Amuc_1635 – Thioredoxin domain-containing protein in Akkermansia muciniphila

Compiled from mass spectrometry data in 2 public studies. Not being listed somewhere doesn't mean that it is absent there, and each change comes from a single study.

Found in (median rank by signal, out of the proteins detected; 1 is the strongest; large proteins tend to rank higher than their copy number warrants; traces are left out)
cultured cells: #1000 of 1500 (1 study)

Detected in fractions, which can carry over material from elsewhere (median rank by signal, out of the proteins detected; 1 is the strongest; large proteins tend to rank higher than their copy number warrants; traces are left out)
cultured cells, extracellular vesicles: #310 of 1200 (1 study)

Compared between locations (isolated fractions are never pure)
extracellular vesicles vs EV-free supernatant — secreted fractions of Akkermansia muciniphila culture medium — 3-fold higher (n=3)